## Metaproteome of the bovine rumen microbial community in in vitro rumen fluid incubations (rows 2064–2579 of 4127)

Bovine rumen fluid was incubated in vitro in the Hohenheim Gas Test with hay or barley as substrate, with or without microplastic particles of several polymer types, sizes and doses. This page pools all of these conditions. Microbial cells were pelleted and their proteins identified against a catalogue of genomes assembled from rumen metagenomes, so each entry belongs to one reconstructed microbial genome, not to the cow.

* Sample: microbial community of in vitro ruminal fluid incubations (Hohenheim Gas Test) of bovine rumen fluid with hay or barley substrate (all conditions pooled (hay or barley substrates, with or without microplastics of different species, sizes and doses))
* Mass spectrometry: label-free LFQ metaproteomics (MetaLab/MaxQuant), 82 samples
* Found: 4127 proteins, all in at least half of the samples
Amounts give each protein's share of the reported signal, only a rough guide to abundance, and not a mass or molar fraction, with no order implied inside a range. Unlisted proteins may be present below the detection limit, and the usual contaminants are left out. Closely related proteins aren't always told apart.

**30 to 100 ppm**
MGYG000290007_01894 (Ketol-acid reductoisomerase (NADP(+))); MGYG000290016_01334 (Na(+)-translocating NADH-quinone reductase subunit A); MGYG000290040_02326 (Glutaconyl-CoA decarboxylase subunit beta); MGYG000290065_00585 (putative protein); MGYG000290072_02783 (hypothetical protein); MGYG000290079_01543 (NADP-specific glutamate dehydrogenase); MGYG000290081_01673 (60 kDa chaperonin); MGYG000290103_00455 (Oligosaccharides import ATP-binding protein MsmX); MGYG000290109_01231 (hypothetical protein); MGYG000290116_00880 (Outer membrane protein 40).
MGYG000290116_02242 (hypothetical protein); MGYG000290124_00817 (hypothetical protein); MGYG000290124_02813 (hypothetical protein); MGYG000290134_02484 (DNA gyrase subunit B); MGYG000290191_01801 (Ribosome hibernation promoting factor); MGYG000290209_00658 (Pyruvate:ferredoxin oxidoreductase); MGYG000290233_01443 (Carbamoyl-phosphate synthase large chain); MGYG000290250_00058 (hypothetical protein); MGYG000290253_00348 (Exoglucanase-2); MGYG000290257_02344 (GTP-binding protein TypA/BipA).
MGYG000290261_02192 (TonB-dependent receptor P3); MGYG000290270_00694 (DNA-binding protein HU-beta); MGYG000290280_00200 (Caffeyl-CoA reductase-Etf complex subunit CarD); MGYG000290283_00712 (Aldehyde-alcohol dehydrogenase); MGYG000290283_01296 (hypothetical protein); MGYG000290283_01924 (hypothetical protein); MGYG000290283_02326 (Lipoprotein LipO); MGYG000290306_00913 (hypothetical protein); MGYG000290312_01351 (hypothetical protein); MGYG000290316_01090 (30S ribosomal protein S10).
MGYG000290337_00328 (Multiple sugar-binding periplasmic receptor ChvE); MGYG000290337_01298 (Vitamin B12 import ATP-binding protein BtuD); MGYG000290404_01671 (NADP-reducing hydrogenase subunit HndA); MGYG000290410_00715 (50S ribosomal protein L4); MGYG000290415_01239 (Caffeyl-CoA reductase-Etf complex subunit CarD); MGYG000290419_00291 (5-dehydro-2-deoxygluconokinase); MGYG000290454_00795 (Spermidine/putrescine import ATP-binding protein PotA); MGYG000290476_00504 (hypothetical protein); MGYG000290476_02229 (Myo-inositol 2-dehydrogenase); MGYG000290479_00412 (hypothetical protein).
MGYG000290479_00413 (hypothetical protein); MGYG000290479_01508 (UDP-N-acetylglucosamine--N-acetylmuramyl-(pentapeptide) pyrophosphoryl-undecaprenol N-acetylglucosamine transferase); MGYG000290500_00264 (30S ribosomal protein S2); MGYG000290500_01164 (Oligosaccharides import ATP-binding protein MsmX); MGYG000290532_00560 (hypothetical protein); MGYG000290532_00673 (Pyruvate, phosphate dikinase); MGYG000290534_01903 (Ribosome-binding ATPase YchF); MGYG000290535_01991 (PTS system mannose-specific EIID component); MGYG000290536_01360 (TonB-dependent receptor SusC); MGYG000290537_00497 (30S ribosomal protein S13).
MGYG000290544_00921 (Outer membrane protein 40); MGYG000290544_00922 (hypothetical protein); MGYG000290562_00538 (hypothetical protein); MGYG000290562_01061 (Elongation factor G); MGYG000290562_01133 (hypothetical protein); MGYG000290562_02097 (NADP-reducing hydrogenase subunit HndD); MGYG000290566_01656 (Fumarate reductase iron-sulfur subunit); MGYG000290574_00959 (Phosphomannomutase/phosphoglucomutase); MGYG000290578_00275 (hypothetical protein); MGYG000290587_00671 (hypothetical protein).
MGYG000290587_01998 (TonB-dependent receptor P3); MGYG000290598_01245 (50S ribosomal protein L16); MGYG000290604_00717 (hypothetical protein); MGYG000290604_01841 (TonB-dependent receptor SusC); MGYG000290626_00379 (hypothetical protein); MGYG000290632_01133 (Propionyl-CoA carboxylase beta chain); MGYG000290646_00272 (Flagellin); MGYG000290646_00321 (Asparagine--tRNA ligase); MGYG000290664_00584 (hypothetical protein); MGYG000290666_01515 (NAD(P)-specific glutamate dehydrogenase).
MGYG000290679_00246 (Elongation factor Tu); MGYG000290698_02446 (hypothetical protein); MGYG000290708_00873 (50S ribosomal protein L10); MGYG000290719_01021 (Pyruvate:ferredoxin oxidoreductase); MGYG000290722_00672 (Elongation factor G); MGYG000290735_02466 (Reverse rubrerythrin-1); MGYG000290741_01073 (DNA-binding protein HU-beta); MGYG000290765_00469 (30S ribosomal protein S3); MGYG000290768_00172 (30S ribosomal protein S12); MGYG000290772_01122 (hypothetical protein).
MGYG000290776_01116 (hypothetical protein); MGYG000290776_02697 (hypothetical protein); MGYG000290789_01892 (30S ribosomal protein S8); MGYG000290790_00166 (hypothetical protein); MGYG000290810_00376 (TonB-dependent receptor P3); MGYG000290841_00218 (Elongation factor G); MGYG000290846_01871 (Xylose isomerase); MGYG000290916_00269 (hypothetical protein); MGYG000290924_01557 (30S ribosomal protein S5); MGYG000290924_01600 (Serine--tRNA ligase).
MGYG000290996_00139 (50S ribosomal protein L7/L12); MGYG000290996_02192 (30S ribosomal protein S4); MGYG000291008_00036 (DNA-directed RNA polymerase subunit beta); MGYG000291015_00460 (Oligosaccharides import ATP-binding protein MsmX); MGYG000291036_01748 (Phosphoenolpyruvate carboxykinase (ATP)); MGYG000291087_00955 (Leucine-, isoleucine-, valine-, threonine-, and alanine-binding protein); MGYG000291087_01295 (Multiple sugar-binding periplasmic receptor ChvE); MGYG000291089_00643 (Proton-translocating ferredoxin:NAD(+) oxidoreductase complex subunit C); MGYG000291119_01421 (Caffeyl-CoA reductase-Etf complex subunit CarE); MGYG000291121_00604 (TonB-dependent receptor P39).
MGYG000291121_01847 (hypothetical protein); MGYG000291140_01061 (Solute-binding protein); MGYG000291140_01987 (hypothetical protein); MGYG000291148_00344 (ATP-dependent 6-phosphofructokinase 1); MGYG000291153_01601 (Formate--tetrahydrofolate ligase); MGYG000291154_01385 (O-acetylserine sulfhydrylase); MGYG000291154_01596 (hypothetical protein); MGYG000291154_01610 (Peptidoglycan-associated lipoprotein); MGYG000291172_00690 (hypothetical protein); MGYG000291186_00100 (hypothetical protein).
MGYG000291186_00378 (hypothetical protein); MGYG000291186_01863 (Outer membrane protein 40); MGYG000291205_00552 (hypothetical protein); MGYG000291206_01609 (hypothetical protein); MGYG000291227_00134 (hypothetical protein); MGYG000291227_01713 (2-oxoglutarate oxidoreductase subunit KorA); MGYG000291229_02118 (Xylose isomerase); MGYG000291243_00280 (Protein translocase subunit SecD); MGYG000291243_00476 (Cytosol non-specific dipeptidase); MGYG000291267_02893 (hypothetical protein).
MGYG000291278_00324 (Chaperone SurA); MGYG000291299_00679 (hypothetical protein); MGYG000291299_01909 (Uracil phosphoribosyltransferase); MGYG000291310_00072 (Elongation factor Tu); MGYG000291312_01333 (hypothetical protein); MGYG000291319_00583 (DNA-directed RNA polymerase subunit beta); MGYG000291334_00095 (Elongation factor Tu); MGYG000291354_01144 (Xylose isomerase); MGYG000291361_02049 (HPr-like protein Crh); MGYG000291361_02116 (50S ribosomal protein L14).
MGYG000291361_02533 (2,4-diaminopentanoate dehydrogenase); MGYG000291383_02783 (30S ribosomal protein S7); MGYG000291387_01121 (Solute-binding protein); MGYG000291404_00046 (TonB-dependent receptor P3); MGYG000291423_01246 (hypothetical protein); MGYG000291441_01015 (Outer membrane protein 40); MGYG000291444_00826 (hypothetical protein); MGYG000291461_01357 (NADP-specific glutamate dehydrogenase); MGYG000291461_01576 (50S ribosomal protein L10); MGYG000291477_00373 (hypothetical protein).
MGYG000291477_00522 (Lon protease 1); MGYG000291484_01066 (Glutamine--tRNA ligase); MGYG000291484_01617 (hypothetical protein); MGYG000291494_01287 (Elongation factor G); MGYG000291513_02145 (Galactokinase); MGYG000291533_01350 (hypothetical protein); MGYG000291563_00416 (Glycogen biosynthesis protein GlgD); MGYG000291563_00573 (ATP-dependent 6-phosphofructokinase); MGYG000291563_01763 (Putative sensory transducer protein YfmS); MGYG000291563_02688 (Glucose-6-phosphate isomerase).
MGYG000291574_00572 (hypothetical protein); MGYG000291574_02125 (50S ribosomal protein L6); MGYG000291574_03125 (hypothetical protein); MGYG000291614_01878 (NAD-specific glutamate dehydrogenase); MGYG000291621_00290 (TonB-dependent receptor P39); MGYG000291621_00795 (hypothetical protein); MGYG000291621_01095 (hypothetical protein); MGYG000291624_00172 (Carbamoyl-phosphate synthase large chain); MGYG000291640_01124 (Membrane-bound lytic murein transglycosylase F); MGYG000291645_00640 (hypothetical protein).
MGYG000291687_01064 (Peptidoglycan-associated lipoprotein); MGYG000291689_00370 (hypothetical protein); MGYG000291689_01006 (Outer membrane protein 40); MGYG000291689_01118 (hypothetical protein); MGYG000291689_01964 (hypothetical protein); MGYG000291691_01041 (hypothetical protein); MGYG000291691_02170 (DNA-binding protein HU 1); MGYG000291692_00523 (TonB-dependent receptor SusC); MGYG000291704_01534 (hypothetical protein); MGYG000291730_02765 (hypothetical protein).
MGYG000291731_00792 (hypothetical protein); MGYG000291745_00634 (Peptidoglycan-associated lipoprotein); MGYG000291748_00623 (TonB-dependent receptor SusC); MGYG000291754_00349 (60 kDa chaperonin); MGYG000291769_01999 (hypothetical protein); MGYG000291783_00486 (30S ribosomal protein S2); MGYG000291788_02399 (Glycogen biosynthesis protein GlgD); MGYG000291799_01120 (hypothetical protein); MGYG000291800_01186 (Outer membrane protein 40); MGYG000291802_01455 (hypothetical protein).
MGYG000291815_01189 (30S ribosomal protein S1); MGYG000291820_00236 (SusD-like protein); MGYG000291821_02076 (hypothetical protein); MGYG000291822_01926 (Thermostable beta-glucosidase B); MGYG000291823_01466 (Outer membrane protein 41); MGYG000291832_02351 (30S ribosomal protein S9); MGYG000291839_02090 (Meso-diaminopimelate D-dehydrogenase); MGYG000291842_01441 (Oligosaccharides import ATP-binding protein MsmX); MGYG000291844_02292 (50S ribosomal protein L10); MGYG000291844_02396 (Tryptophan synthase beta chain).
MGYG000291846_00039 (ATP synthase subunit alpha); MGYG000291852_00164 (DNA-directed RNA polymerase subunit alpha); MGYG000291852_00229 (Sorbitol dehydrogenase); MGYG000291865_01808 (10 kDa chaperonin); MGYG000291869_02488 (Hydroperoxy fatty acid reductase gpx1); MGYG000291908_00088 (30S ribosomal protein S7); MGYG000291911_00566 (Na(+)-translocating NADH-quinone reductase subunit F); MGYG000291925_01004 (50S ribosomal protein L7/L12); MGYG000291952_01429 (Multiple sugar-binding periplasmic receptor ChvE); MGYG000291955_01543 (Peptidoglycan-associated lipoprotein).
MGYG000291989_00895 (30S ribosomal protein S10); MGYG000291999_00596 (hypothetical protein); MGYG000292008_00312 (Polyribonucleotide nucleotidyltransferase); MGYG000292008_00771 (Phosphate acetyltransferase); MGYG000292008_01003 (O-acetyl-L-homoserine sulfhydrylase); MGYG000292008_01237 (Isocitrate dehydrogenase); MGYG000292008_01520 (Ribosome hibernation promotion factor); MGYG000292008_01586 (50S ribosomal protein L15); MGYG000292008_01605 (50S ribosomal protein L3); MGYG000292023_00602 (TonB-dependent receptor P26).
MGYG000292023_02225 (30S ribosomal protein S1); MGYG000292032_01269 (Pyruvate, phosphate dikinase); MGYG000292032_01695 (hypothetical protein); MGYG000292044_01510 (50S ribosomal protein L2); MGYG000292060_00238 (hypothetical protein); MGYG000292064_00788 (NADP-reducing hydrogenase subunit HndD); MGYG000292064_01486 (Twitching mobility protein); MGYG000292065_01285 (Phosphoglycerate kinase); MGYG000292071_01263 (TonB-dependent receptor SusC); MGYG000292085_02417 (30S ribosomal protein S7).
MGYG000292108_00555 (30S ribosomal protein S6); MGYG000292108_01333 (Formate acetyltransferase); MGYG000292111_00941 (hypothetical protein); MGYG000292121_01996 (Fructose-bisphosphate aldolase); MGYG000292142_00930 (Glycerol kinase); MGYG000292151_00482 (NAD(P)H-quinone oxidoreductase subunit I, chloroplastic); MGYG000292160_01889 (Rubrerythrin-1); MGYG000292162_01618 (Pyruvate, phosphate dikinase); MGYG000292164_00046 (hypothetical protein); MGYG000292164_02310 (hypothetical protein).
MGYG000292185_00221 (hypothetical protein); MGYG000292185_00236 (TonB-dependent receptor P39); MGYG000292185_00386 (hypothetical protein); MGYG000292185_00387 (TonB-dependent receptor P3); MGYG000292185_00546 (hypothetical protein); MGYG000292193_00765 (TonB-dependent receptor P3); MGYG000292197_00938 (hypothetical protein); MGYG000292197_02233 (50S ribosomal protein L9); MGYG000292197_03491 (Hydroxypyruvate reductase); MGYG000292233_00009 (hypothetical protein).
MGYG000292249_01576 (TonB-dependent receptor SusC); MGYG000292251_01489 (Phosphoenolpyruvate carboxykinase (ATP)); MGYG000292274_00894 (50S ribosomal protein L6); MGYG000292277_00878 (Alanine--tRNA ligase); MGYG000292282_01566 (hypothetical protein); MGYG000292289_00514 (TonB-dependent receptor P3); MGYG000292305_00690 (hypothetical protein); MGYG000292330_01812 (Phosphoglucomutase); MGYG000292334_00464 (50S ribosomal protein L1); MGYG000292351_01564 (hypothetical protein).
MGYG000292367_02188 (Chaperone protein HtpG); MGYG000292375_00647 (hypothetical protein); MGYG000292386_00074 (hypothetical protein); MGYG000292386_01996 (hypothetical protein); MGYG000292388_00221 (50S ribosomal protein L14); MGYG000292388_01439 (Formate--tetrahydrofolate ligase 1); MGYG000292407_01775 (30S ribosomal protein S14); MGYG000292407_02666 (hypothetical protein); MGYG000292426_02003 (Elongation factor Tu); MGYG000292444_01438 (Glyceraldehyde-3-phosphate dehydrogenase).
MGYG000292444_02790 (Protein translocase subunit SecY); MGYG000292445_00142 (Oligosaccharides import ATP-binding protein MsmX); MGYG000292445_00511 (30S ribosomal protein S10); MGYG000292448_00406 (hypothetical protein); MGYG000292451_00378 (Elongation factor Tu-A); MGYG000292463_01649 (Tol-Pal system protein TolQ); MGYG000292464_01180 (30S ribosomal protein S4); MGYG000292484_00269 (30S ribosomal protein S3); MGYG000292494_00902 (Elongation factor Tu); MGYG000292496_00183 (UDP-glucose 4-epimerase).
MGYG000292501_00008 (D-3-phosphoglycerate dehydrogenase); MGYG000292501_02048 (Succinate--CoA ligase); MGYG000292527_01702 (ATP synthase subunit alpha); MGYG000292528_01442 (hypothetical protein); MGYG000292542_00477 (TonB-dependent receptor SusC); MGYG000292584_01304 (Phenylacetate-coenzyme A ligase); MGYG000292585_00315 (hypothetical protein); MGYG000292588_00031 (Oligosaccharides import ATP-binding protein MsmX); MGYG000292604_01092 (30S ribosomal protein S11); MGYG000292610_01938 (30S ribosomal protein S10).
MGYG000292644_00375 (30S ribosomal protein S13); MGYG000292660_00384 (ATP synthase subunit beta 1); MGYG000292665_00963 (Pyrophosphate--fructose 6-phosphate 1-phosphotransferase); MGYG000292689_00369 (hypothetical protein); MGYG000292704_00996 (Protein LemA); MGYG000292704_01187 (SusD-like protein P2); MGYG000292704_01300 (Protease 4); MGYG000292704_01636 (hypothetical protein); MGYG000292726_01462 (Anthranilate phosphoribosyltransferase); MGYG000292729_01186 (50S ribosomal protein L2).
MGYG000292729_01297 (Para-nitrobenzyl esterase); MGYG000292749_01653 (hypothetical protein); MGYG000292752_01233 (hypothetical protein); MGYG000292765_00387 (Elongation factor Tu); MGYG000292773_00256 (TonB-dependent receptor P3); MGYG000292777_00648 (hypothetical protein); MGYG000292783_00331 (50S ribosomal protein L2); MGYG000292783_02055 (50S ribosomal protein L7/L12); MGYG000292798_01762 (Signal recognition particle protein); MGYG000292822_01599 (Periplasmic oligopeptide-binding protein).
MGYG000292823_01467 (Glyceraldehyde-3-phosphate dehydrogenase A); MGYG000292854_01157 (Elongation factor Tu); MGYG000292860_01398 (30S ribosomal protein S1); MGYG000292864_02217 (50S ribosomal protein L22); MGYG000292865_01333 (hypothetical protein); MGYG000292872_01644 (TonB-dependent receptor SusC); MGYG000292874_00005 (hypothetical protein); MGYG000292876_01227 (PTS system mannose-specific EIIAB component); MGYG000292877_00148 (30S ribosomal protein S2); MGYG000292879_01468 (hypothetical protein).
MGYG000292882_02112 (hypothetical protein); MGYG000292888_00559 (50S ribosomal protein L31); MGYG000292888_01019 (Elongation factor Ts); MGYG000292888_02169 (hypothetical protein); MGYG000292904_00523 (Multiple sugar-binding periplasmic protein SbpA); MGYG000292911_01071 (hypothetical protein); MGYG000292912_01445 (50S ribosomal protein L15); MGYG000292930_00401 (hypothetical protein); MGYG000292935_00816 (Outer membrane protein A); MGYG000292935_01218 (Carbamoyl-phosphate synthase large chain).
MGYG000292938_02311 (Enolase); MGYG000292949_00387 (Enolase 2); MGYG000292955_00837 (O-acetyl-L-homoserine sulfhydrylase); MGYG000292976_00885 (Chemotaxis protein CheV); MGYG000292986_01401 (Uracil phosphoribosyltransferase); MGYG000292998_00781 (60 kDa chaperonin); MGYG000293005_00169 (hypothetical protein); MGYG000293005_02189 (DNA-directed RNA polymerase subunit beta); MGYG000293013_01533 (TonB-dependent receptor P3); MGYG000293042_00403 (TelA-like protein).
MGYG000293046_00664 (hypothetical protein); MGYG000293065_00047 (30S ribosomal protein S1); MGYG000293103_01173 (60 kDa chaperonin); MGYG000293107_00684 (50S ribosomal protein L10); MGYG000293107_01320 (50S ribosomal protein L6); MGYG000293107_01381 (PTS system sorbose-specific EIIC component); MGYG000293169_00025 (Xylose import ATP-binding protein XylG); MGYG000293171_00515 (Lactaldehyde reductase); MGYG000293197_00478 (putative protein); MGYG000293213_01182 (Glucose-6-phosphate isomerase).
MGYG000293215_00395 (Peptidoglycan-associated lipoprotein); MGYG000293222_00608 (Pyruvate synthase subunit PorA); MGYG000293227_00255 (NAD-specific glutamate dehydrogenase); MGYG000293240_01409 (Triosephosphate isomerase); MGYG000293252_02141 (Acetylornithine aminotransferase); MGYG000293277_02504 (Enolase); MGYG000293294_00029 (DNA-binding protein HU); MGYG000293294_00848 (Urocanate reductase); MGYG000293295_01435 (hypothetical protein); MGYG000293326_01566 (Cellobiose phosphorylase).
MGYG000293354_01474 (Ribonuclease Y); MGYG000293363_00421 (NADP-specific glutamate dehydrogenase); MGYG000293414_00544 (30S ribosomal protein S5); MGYG000293415_01113 (putative protein); MGYG000293441_01408 (Cellobiose phosphorylase); MGYG000293487_01613 (Enolase); MGYG000293493_01006 (Pyruvate, phosphate dikinase); MGYG000293495_01943 (Glyceraldehyde-3-phosphate dehydrogenase A); MGYG000293495_02488 (Pyrophosphate--fructose 6-phosphate 1-phosphotransferase); MGYG000293505_02128 (Elongation factor Ts).
MGYG000293565_00234 (NADH-quinone oxidoreductase subunit C/D); MGYG000293567_01664 (Tol-Pal system protein TolQ); MGYG000293567_01799 (hypothetical protein); MGYG000293576_00323 (Elongation factor Tu); MGYG000293598_00718 (2,3-diketo-L-gulonate-binding periplasmic protein YiaO); MGYG000293602_00381 (hypothetical protein); MGYG000293613_01073 (TonB-dependent receptor P26); MGYG000293625_01588 (NADP-reducing hydrogenase subunit HndD); MGYG000293625_02320 (hypothetical protein); MGYG000293665_01957 (60 kDa chaperonin).
MGYG000293668_02321 (DNA-directed RNA polymerase subunit alpha); MGYG000293726_00216 (50S ribosomal protein L3); MGYG000293726_00219 (50S ribosomal protein L2); MGYG000293770_01224 (30S ribosomal protein S7); MGYG000293771_01747 (ATP-dependent 6-phosphofructokinase 1); MGYG000293806_02240 (hypothetical protein); MGYG000293842_02142 (50S ribosomal protein L27); MGYG000293842_02240 (Reverse rubrerythrin-2); MGYG000293856_01598 (Oligosaccharides import ATP-binding protein MsmX); MGYG000293877_02855 (Pyruvate, phosphate dikinase).
MGYG000293912_00978 (Aspartate ammonia-lyase); MGYG000293918_01017 (Protein translocase subunit SecD); MGYG000293933_00226 (Peptidoglycan-associated lipoprotein); MGYG000293968_02034 (Enolase); MGYG000293979_01464 (hypothetical protein); MGYG000293994_02217 (50S ribosomal protein L4); MGYG000293995_01227 (hypothetical protein); MGYG000293999_00711 (hypothetical protein); MGYG000293999_01171 (dTDP-glucose 4,6-dehydratase 2); MGYG000294018_01335 (50S ribosomal protein L1).
MGYG000294025_01580 (Putative KHG/KDPG aldolase); MGYG000294034_00054 (hypothetical protein); MGYG000294058_01474 (NADPH dehydrogenase); MGYG000294060_01412 (D-galactose-binding periplasmic protein); MGYG000294064_01629 (Oligosaccharides import ATP-binding protein MsmX); MGYG000294065_00913 (10 kDa chaperonin 3); MGYG000294079_00638 (putative transcriptional regulatory protein); MGYG000294085_00232 (Pyruvate, phosphate dikinase); MGYG000294101_01707 (Sensory transduction protein regX3); MGYG000294105_01285 (hypothetical protein).
MGYG000294108_01986 (N-acetyl-gamma-glutamyl-phosphate reductase); MGYG000294108_02004 (hypothetical protein); MGYG000294130_00812 (hypothetical protein); MGYG000294145_00825 (50S ribosomal protein L7/L12); MGYG000294162_02095 (hypothetical protein); MGYG000294179_00088 (Citrate lyase subunit beta); MGYG000294190_01749 (hypothetical protein); MGYG000294203_00161 (Peptide chain release factor 3); MGYG000294203_01024 (TonB-dependent receptor P3); MGYG000294203_01285 (Outer membrane protein 40).
MGYG000294210_01345 (Phosphoenolpyruvate carboxykinase (ATP)); MGYG000294239_02222 (Para-nitrobenzyl esterase); MGYG000294246_00536 (50S ribosomal protein L18); MGYG000294271_01970 (30S ribosomal protein S5); MGYG000294278_01655 (Thermostable beta-glucosidase B); MGYG000294314_00289 (hypothetical protein); MGYG000294314_00352 (hypothetical protein); MGYG000294317_02235 (hypothetical protein); MGYG000294344_00740 (30S ribosomal protein S8); MGYG000294344_01030 (hypothetical protein).
MGYG000294410_00589 (Outer membrane protein A); MGYG000294430_01815 (50S ribosomal protein L3); MGYG000294441_00484 (Autoinducer 2-binding protein LsrB); MGYG000294462_02870 (hypothetical protein); MGYG000294472_01947 (Elongation factor Tu); MGYG000294482_00733 (Isocitrate dehydrogenase); MGYG000294486_00302 (TonB-dependent receptor P3); MGYG000294486_01107 (hypothetical protein); MGYG000294486_01609 (TonB-dependent receptor SusC); MGYG000294548_01858 (50S ribosomal protein L1).
MGYG000294565_00817 (hypothetical protein); MGYG000294584_01119 (Tol-Pal system protein TolR); MGYG000294604_02160 (Elongation factor G 2); MGYG000294614_01336 (ATP synthase subunit beta); MGYG000294618_02301 (hypothetical protein); MGYG000294624_00615 (hypothetical protein); MGYG000294624_01554 (Carbohydrate acetyl esterase/feruloyl esterase); MGYG000294626_00109 (NAD(P)-specific glutamate dehydrogenase); MGYG000294630_01126 (hypothetical protein); MGYG000294648_00276 (NADP-reducing hydrogenase subunit HndC).
MGYG000294665_01337 (hypothetical protein); MGYG000294671_00142 (TelA-like protein); MGYG000294694_00448 (hypothetical protein); MGYG000294695_00395 (30S ribosomal protein S8); MGYG000294703_00818 (30S ribosomal protein S4); MGYG000294703_00826 (50S ribosomal protein L15); MGYG000294704_02497 (Propionyl-CoA carboxylase beta chain); MGYG000294711_00364 (30S ribosomal protein S15); MGYG000294711_01891 (Aspartate ammonia-lyase); MGYG000294713_01411 (50S ribosomal protein L2).
MGYG000294722_01331 (Outer membrane protein 40); MGYG000294722_01367 (hypothetical protein); MGYG000294722_01746 (hypothetical protein); MGYG000294732_00088 (Galactokinase); MGYG000294743_00335 (Alpha-xylosidase BoGH31A); MGYG000294743_02186 (Large-conductance mechanosensitive channel); MGYG000294760_02017 (Superoxide dismutase); MGYG000294782_01045 (hypothetical protein); MGYG000294799_02151 (4-hydroxy-tetrahydrodipicolinate synthase); MGYG000294810_01139 (TonB-dependent receptor P3).
MGYG000294812_00447 (DNA-directed RNA polymerase subunit alpha); MGYG000294829_00065 (Pyruvate:ferredoxin oxidoreductase); MGYG000294861_00748 (50S ribosomal protein L7/L12); MGYG000294878_01158 (hypothetical protein); MGYG000294878_01938 (Phosphoserine aminotransferase); MGYG000294894_02082 (D-allose-binding periplasmic protein); MGYG000294964_01016 (Pyruvate, phosphate dikinase); MGYG000294980_02009 (hypothetical protein); MGYG000295002_00028 (Glutamine synthetase); MGYG000295002_02017 (Exo-alpha-(1->6)-L-arabinopyranosidase).
MGYG000295052_00731 (Ketol-acid reductoisomerase (NADP(+))); MGYG000295052_01718 (50S ribosomal protein L1); MGYG000295052_01766 (Chaperone protein DnaK); MGYG000295052_02189 (putative protein); MGYG000295053_02027 (Elongation factor Ts, mitochondrial); MGYG000295114_01681 (PTS system mannose-specific EIID component); MGYG000295131_01232 (hypothetical protein); MGYG000295133_00803 (TonB-dependent receptor SusC); MGYG000295147_00200 (hypothetical protein); MGYG000295159_02823 (TonB-dependent receptor P3).
MGYG000295181_00188 (S-adenosylmethionine synthase); MGYG000295189_01297 (Transcription termination/antitermination protein NusA); MGYG000295201_02285 (Multiple sugar-binding protein); MGYG000295243_01303 (hypothetical protein); MGYG000295256_00584 (TonB-dependent receptor P3); MGYG000295272_00381 (Tol-Pal system protein TolQ); MGYG000295273_01617 (Tol-Pal system protein TolQ); MGYG000295286_01125 (hypothetical protein); MGYG000295297_00413 (Lipoprotein LipO); MGYG000295297_00785 (Lipoprotein LipO).
MGYG000295297_01945 (hypothetical protein); MGYG000295317_00287 (hypothetical protein); MGYG000295317_01238 (TonB-dependent receptor P3); MGYG000295327_00158 (Peptidoglycan-associated lipoprotein); MGYG000295335_02572 (Aspartate-semialdehyde dehydrogenase); MGYG000295348_01722 (1,4-alpha-glucan branching enzyme GlgB); MGYG000295348_01724 (Triosephosphate isomerase); MGYG000295356_00186 (hypothetical protein); MGYG000295364_01518 (Tryptophan--tRNA ligase); MGYG000295377_01122 (Elongation factor Tu).
MGYG000295424_02080 (DNA-binding protein HU 1); MGYG000295451_00487 (hypothetical protein); MGYG000295451_01004 (N5-carboxyaminoimidazole ribonucleotide mutase); MGYG000295462_00020 (Peptidoglycan-associated lipoprotein); MGYG000295473_00624 (Oligosaccharides import ATP-binding protein MsmX); MGYG000295499_01269 (hypothetical protein); MGYG000295517_01749 (hypothetical protein); MGYG000295517_01901 (Malonyl CoA-acyl carrier protein transacylase); MGYG000295526_00572 (hypothetical protein); MGYG000295531_01496 (Cell shape-determining protein MreB).
MGYG000295538_02924 (hypothetical protein); MGYG000295541_00991 (TonB-dependent receptor P3); MGYG000295551_01241 (hypothetical protein); MGYG000295561_00081 (hypothetical protein); MGYG000295565_01321 (Bifunctional PGK/TIM); MGYG000295577_00718 (TonB-dependent receptor P3).